Brown adipose tissue proteome of mice on high-fat diet versus normal chow [1-267 of 801]

Mice were fed either a high-fat diet, which makes them obese, or standard chow, and their interscapular brown fat was analysed whole by isobaric-tag mass spectrometry. Brown fat burns nutrients to produce heat, and obesity is known to blunt this thermogenic tissue and draw immune cells into adipose depots.

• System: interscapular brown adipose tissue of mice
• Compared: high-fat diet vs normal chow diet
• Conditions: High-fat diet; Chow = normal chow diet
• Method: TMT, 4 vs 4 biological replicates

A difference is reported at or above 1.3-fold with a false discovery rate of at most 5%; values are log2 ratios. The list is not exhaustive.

Of 4656 proteins tested, 423 were higher and 378 lower in “High-fat diet” than in “Chow”.

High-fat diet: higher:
Npr3: +2.5, 4/4 agree, q=0.003; Lgals3: +2.4, 4/4 agree, q=0.002; Aldob: +2.2, 4/4 agree, q=0.004; Serpina7: +2.1, 4/4 agree, q=0.003; Hmcn2: +2.0, 4/4 agree, q=0.03; Pcolce: +1.7, 4/4 agree, q=0.0008; Sncg: +1.7, 4/4 agree, q=0.01; Apoa4: +1.7, 4/4 agree, q=0.002; Gmpr: +1.6, 4/4 agree, q=0.001; Nceh1: +1.6, 4/4 agree, q=0.007; Vnn1: +1.6, 4/4 agree, q=0.01; Hp: +1.5, 4/4 agree, q=0.005; Apoc2: +1.5, 4/4 agree, q=0.003.
Apoe: +1.5, 4/4 agree, q=0.002; Trim67: +1.5, 4/4 agree, q=0.002; Cpt1a: +1.4, 4/4 agree, q=0.001; Col12a1: +1.4, 4/4 agree, q=0.006; Ctss: +1.4, 4/4 agree, q=0.004; Icam1: +1.4, 4/4 agree, q=0.001; Ltbp4: +1.3, 4/4 agree, q=0.006; Pxdn: +1.3, 4/4 agree, q=0.0001; Aldh1b1: +1.3, 4/4 agree, q=0.002; Pdlim1: +1.3, 4/4 agree, q=0.02; Perm1: +1.3, 4/4 agree, q=0.002; Cd74: +1.3, 4/4 agree, q=0.02; Ifit2: +1.3, 4/4 agree, q=0.01.
Capg: +1.3, 4/4 agree, q=0.001; Anxa1: +1.2, 4/4 agree, q=0.005; Lcp1: +1.2, 4/4 agree, q=0.01; C1qtnf9: +1.2, 4/4 agree, q=0.01; Gpat3: +1.2, 4/4 agree, q=0.001; Ptprc: +1.2, 4/4 agree, q=0.01; Oas1a: +1.2, 4/4 agree, q=0.02; Prxl2b: +1.2, 4/4 agree, q=0.008; Ifit1: +1.2, 4/4 agree, q=0.03; Ctsh: +1.2, 4/4 agree, q=0.002; Casp1: +1.1, 4/4 agree, q=0.003; Pltp: +1.1, 4/4 agree, q=0.006; Ptpn6: +1.1, 4/4 agree, q=0.01.
Apbb1ip: +1.1, 4/4 agree, q=0.005; Ifit3: +1.1, 4/4 agree, q=0.03; Folr2: +1.1, 4/4 agree, q=0.004; S100a4: +1.1, 4/4 agree, q=0.04; Col18a1: +1.1, 4/4 agree, q=0.004; Lsp1: +1.1, 4/4 agree, q=0.008; Itgb2: +1.1, 4/4 agree, q=0.006; Itgam: +1.1, 4/4 agree, q=0.005; Msr1: +1.1, 4/4 agree, q=0.02; Cd5l: +1.1, 4/4 agree, q=0.01; Stmn1: +1.1, 4/4 agree, q=0.04; H1-5: +1.1, 4/4 agree, q=0.001; Plin2: +1.1, 4/4 agree, q=0.04.
Gmpr2: +1.1, 4/4 agree, q=0.002; Sirpa: +1.1, 4/4 agree, q=0.007; C1qb: +1.1, 4/4 agree, q=0.004; Ech1: +1.1, 4/4 agree, q=0.0008; Cotl1: +1.1, 4/4 agree, q=0.004; Phgdh: +1.1, 4/4 agree, q=0.01; Ctsz: +1.0, 4/4 agree, q=0.001; Uap1l1: +1.0, 4/4 agree, q=0.002; Arhgap25: +1.0, 4/4 agree, q=0.004; Loxl1: +1.0, 4/4 agree, q=0.003; H1-1: +1.0, 4/4 agree, q=0.002; Lgr6: +1.0, 4/4 agree, q=0.004; Svil: +1.0, 4/4 agree, q=0.04.
H2-Q10: +1.0, 4/4 agree, q=0.008; Coro1a: +1.0, 4/4 agree, q=0.01; Sec24d: +1.0, 4/4 agree, q=0.002; Idh2: +1.0, 4/4 agree, q=0.0008; Hspa12a: +1.0, 4/4 agree, q=0.008; Mpdz: +1.0, 4/4 agree, q=0.003; Jpt2: +1.0, 4/4 agree, q=0.04; App: +1.0, 4/4 agree, q=0.003; Serpinb6b: +0.9, 4/4 agree, q=0.002; Plxnb2: +0.9, 4/4 agree, q=0.003; Tpsb2: +0.9, 4/4 agree, q=0.04; Eppk1: +0.9, 4/4 agree, q=0.009; Fbln5: +0.9, 4/4 agree, q=0.01.
Dock2: +0.9, 4/4 agree, q=0.009; Aldh3b2: +0.9, 4/4 agree, q=0.006; Selenow: +0.9, 4/4 agree, q=0.005; Myo1e: +0.9, 4/4 agree, q=0.002; Fabp3: +0.9, 4/4 agree, q=0.008; Fyb1: +0.9, 4/4 agree, q=0.02; Cavin3: +0.9, 4/4 agree, q=0.01; Selenop: +0.9, 4/4 agree, q=0.003; Adam9: +0.9, 4/4 agree, q=0.007; Plcd3: +0.9, 4/4 agree, q=0.003; Masp2: +0.9, 4/4 agree, q=0.03; Ltbp1: +0.9, 4/4 agree, q=0.04; Serpinb6: +0.9, 4/4 agree, q=0.02.
F11r: +0.9, 4/4 agree, q=0.002; Myof: +0.9, 4/4 agree, q=0.002; Hk1: +0.9, 4/4 agree, q=0.007; Impdh2: +0.9, 4/4 agree, q=0.001; Smc2: +0.9, 4/4 agree, q=0.009; Dok1: +0.9, 4/4 agree, q=0.005; Apob: +0.9, 4/4 agree, q=0.03; Trim47: +0.9, 4/4 agree, q=0.001; Arhgdib: +0.9, 4/4 agree, q=0.006; Far1: +0.9, 4/4 agree, q=0.01; Ncf2: +0.9, 4/4 agree, q=0.006; Sod3: +0.9, 4/4 agree, q=0.002; Crip2: +0.9, 4/4 agree, q=0.001.
Stab1: +0.9, 4/4 agree, q=0.002; Pdlim2: +0.8, 4/4 agree, q=0.009; Palld: +0.8, 4/4 agree, q=0.05; Hcls1: +0.8, 4/4 agree, q=0.006; Dbn1: +0.8, 4/4 agree, q=0.01; Dpep1: +0.8, 4/4 agree, q=0.001; Bst2: +0.8, 4/4 agree, q=0.02; Ptgfrn: +0.8, 4/4 agree, q=0.003; Aif1: +0.8, 4/4 agree, q=0.04; Ucp1: +0.8, 4/4 agree, q=0.003; Kng2: +0.8, 4/4 agree, q=0.003; Psat1: +0.8, 4/4 agree, q=0.03; Hmgcs1: +0.8, 4/4 agree, q=0.002.
Lrrfip1: +0.8, 4/4 agree, q=0.02; Mrc1: +0.8, 4/4 agree, q=0.007; Apoc4: +0.8, 4/4 agree, q=0.03; Ak4: +0.8, 4/4 agree, q=0.02; Gnao1: +0.8, 4/4 agree, q=0.002; Plin5: +0.8, 4/4 agree, q=0.002; Niban2: +0.8, 4/4 agree, q=0.002; Plekha2: +0.8, 4/4 agree, q=0.003; Rgs10: +0.8, 4/4 agree, q=0.02; Pld3: +0.8, 4/4 agree, q=0.003; Parp14: +0.8, 4/4 agree, q=0.02; Syk: +0.8, 4/4 agree, q=0.003; Sparc: +0.8, 4/4 agree, q=0.002.
Uqcc2: +0.8, 4/4 agree, q=0.004; Csf1r: +0.8, 4/4 agree, q=0.003; Tagln2: +0.8, 4/4 agree, q=0.001; Abcc9: +0.8, 4/4 agree, q=0.02.

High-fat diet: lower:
Cyp1a1: -4.6, 4/4 agree, q=0.003; Serpina1e: -3.9, 4/4 agree, q=0.002; Hsd11b1: -3.7, 4/4 agree, q=0.002; Cyp2e1: -3.6, 4/4 agree, q=0.01; Sorcs2: -3.2, 4/4 agree, q=0.002; Acly: -2.5, 4/4 agree, q=0.007; Fasn: -2.4, 4/4 agree, q=0.003; Aacs: -2.2, 4/4 agree, q=0.002; Mid1ip1: -2.1, 4/4 agree, q=0.003; Thrsp: -2.0, 4/4 agree, q=0.002; Sugct: -2.0, 4/4 agree, q=0.0008; Cdo1: -1.9, 4/4 agree, q=0.006; Myo5c: -1.9, 4/4 agree, q=0.001; Pygl: -1.9, 4/4 agree, q=0.001; Acaca: -1.8, 4/4 agree, q=0.003; Cyp2b10: -1.8, 4/4 agree, q=0.03; Acsl5: -1.7, 4/4 agree, q=0.02.
Lss: -1.6, 4/4 agree, q=0.002; Acss2: -1.6, 4/4 agree, q=0.008; Kcnb1: -1.5, 4/4 agree, q=0.001; Gpx8: -1.5, 4/4 agree, q=0.008; Prodh: -1.5, 4/4 agree, q=0.007; Tkt: -1.5, 4/4 agree, q=0.006; Me1: -1.4, 4/4 agree, q=0.02; Tmem79: -1.4, 4/4 agree, q=0.001; S100a9: -1.3, 4/4 agree, q=0.008; Lire1: -1.3, 4/4 agree, q=0.01; C8b: -1.3, 4/4 agree, q=0.002; Sorl1: -1.3, 4/4 agree, q=0.001; Glul: -1.3, 4/4 agree, q=0.006; C8a: -1.3, 4/4 agree, q=0.001; Acacb: -1.2, 4/4 agree, q=0.002; D2hgdh: -1.2, 4/4 agree, q=0.001; Tmem120b: -1.2, 4/4 agree, q=0.004.
Ldhd: -1.2, 4/4 agree, q=0.001; Cyp2b9: -1.2, 4/4 agree, q=0.04; Fam13a: -1.2, 4/4 agree, q=0.002; Sardh: -1.2, 4/4 agree, q=0.0008; Paxx: -1.2, 4/4 agree, q=0.002; Phka2: -1.2, 4/4 agree, q=0.002; Dhrs7: -1.2, 4/4 agree, q=0.002; Ppp1r3b: -1.2, 4/4 agree, q=0.001; Col6a6: -1.1, 4/4 agree, q=0.02; Lifr: -1.1, 4/4 agree, q=0.0008; Irs1: -1.1, 4/4 agree, q=0.002; Acss3: -1.1, 4/4 agree, q=0.005; Cox17: -1.1, 4/4 agree, q=0.006; Gap43: -1.1, 4/4 agree, q=0.0008; Acat2: -1.0, 4/4 agree, q=0.002; Nsdhl: -1.0, 4/4 agree, q=0.002; Ltf: -1.0, 4/4 agree, q=0.05.
Acot11: -1.0, 4/4 agree, q=0.01; Hk2: -1.0, 4/4 agree, q=0.002; Acsf2: -0.9, 4/4 agree, q=0.0009; Egfr: -0.9, 4/4 agree, q=0.002; Rab6b: -0.9, 4/4 agree, q=0.008; Postn: -0.9, 4/4 agree, q=0.004; Cenpv: -0.9, 4/4 agree, q=0.001; Echdc1: -0.9, 4/4 agree, q=0.03; Aldh1l1: -0.9, 4/4 agree, q=0.007; Scd1: -0.9, 4/4 agree, q=0.005; Noa1: -0.9, 4/4 agree, q=0.005; Gale: -0.8, 4/4 agree, q=0.003; Gys2: -0.8, 4/4 agree, q=0.002; Thnsl1: -0.8, 4/4 agree, q=0.002; Mettl7a1: -0.8, 4/4 agree, q=0.01; Tst: -0.8, 4/4 agree, q=0.03; Cnst: -0.8, 4/4 agree, q=0.001.
Nkiras1: -0.8, 4/4 agree, q=0.005; H6pd: -0.8, 4/4 agree, q=0.002; Gbe1: -0.8, 4/4 agree, q=0.002; Sec14l4: -0.8, 4/4 agree, q=0.002; Syt1: -0.8, 4/4 agree, q=0.001; Chl1: -0.8, 4/4 agree, q=0.02; Nampt: -0.8, 4/4 agree, q=0.003; Idi1: -0.8, 4/4 agree, q=0.009; Ces1f: -0.8, 4/4 agree, q=0.03; Ppox: -0.8, 4/4 agree, q=0.001; Dglucy: -0.8, 4/4 agree, q=0.001; Fmo1: -0.8, 4/4 agree, q=0.002; Psph: -0.8, 4/4 agree, q=0.01; Mblac2: -0.8, 4/4 agree, q=0.001; Xpnpep3: -0.8, 4/4 agree, q=0.002; Ahcyl1: -0.8, 4/4 agree, q=0.001; Adap1: -0.8, 4/4 agree, q=0.003.
Akap5: -0.8, 4/4 agree, q=0.003; Cryzl2: -0.8, 4/4 agree, q=0.005; Cox7a2: -0.8, 4/4 agree, q=0.002; Cd1d1: -0.8, 4/4 agree, q=0.005; Pycr3: -0.8, 4/4 agree, q=0.004; Insr: -0.7, 4/4 agree, q=0.002; Pofut2: -0.7, 4/4 agree, q=0.001; Ngp: -0.7, 4/4 agree, q=0.04; Pgd: -0.7, 4/4 agree, q=0.01; Ppa1: -0.7, 4/4 agree, q=0.02; Kit: -0.7, 4/4 agree, q=0.008; Taldo1: -0.7, 4/4 agree, q=0.03; Shpk: -0.7, 4/4 agree, q=0.003; Acp5: -0.7, 4/4 agree, q=0.01; Dcn: -0.7, 4/4 agree, q=0.04; Pm20d1: -0.7, 4/4 agree, q=0.008; Suox: -0.7, 4/4 agree, q=0.01.
Ankh: -0.7, 4/4 agree, q=0.006; D17h6s53e: -0.7, 4/4 agree, q=0.003; Myh14: -0.7, 4/4 agree, q=0.04; Nudt13: -0.7, 4/4 agree, q=0.002; Gstz1: -0.7, 4/4 agree, q=0.01; Scn7a: -0.7, 4/4 agree, q=0.003; Serhl: -0.7, 4/4 agree, q=0.01; Agpat2: -0.7, 4/4 agree, q=0.005; Syn2: -0.7, 4/4 agree, q=0.004; Mrpl14: -0.7, 4/4 agree, q=0.002; Dnajc7: -0.7, 4/4 agree, q=0.002; Sat2: -0.7, 4/4 agree, q=0.001; Cnpy2: -0.7, 4/4 agree, q=0.003; Ncam1: -0.7, 4/4 agree, q=0.02; Gpd1: -0.7, 4/4 agree, q=0.004; Uck1: -0.7, 4/4 agree, q=0.003; Syngr3: -0.7, 4/4 agree, q=0.005.
Aarsd1: -0.7, 4/4 agree, q=0.003; Arhgap5: -0.7, 4/4 agree, q=0.003; Pnpla2: -0.7, 4/4 agree, q=0.009; Shmt1: -0.7, 4/4 agree, q=0.004; Mgst1: -0.7, 4/4 agree, q=0.003; Aldh9a1: -0.7, 4/4 agree, q=0.005; Tor2a: -0.7, 4/4 agree, q=0.003; Tbc1d2: -0.7, 4/4 agree, q=0.001; Mrpl3: -0.7, 4/4 agree, q=0.003; Hdhd5: -0.7, 4/4 agree, q=0.007; Gm2a: -0.7, 4/4 agree, q=0.005; Mrpl44: -0.7, 4/4 agree, q=0.01; Gpt: -0.7, 4/4 agree, q=0.002; Ca5b: -0.6, 4/4 agree, q=0.03.

Enzymes that build fatty acids from carbohydrate, including ATP-citrate synthase, acetyl-CoA carboxylase 1, fatty acid synthase, malic enzyme and Thrsp, are lower on the high-fat diet, as expected when dietary fat replaces the need for synthesis. Macrophage and inflammatory proteins such as galectin-3, Cd74, cathepsin S and plastin-2 are higher, consistent with immune cell infiltration in obese fat, and Npr3, the natriuretic peptide clearance receptor, is also raised. Chow and purified high-fat diets differ in more than fat content, so some changes, for example the large drop in Cyp1a1, which is induced by plant-derived compounds in chow, may reflect other dietary components.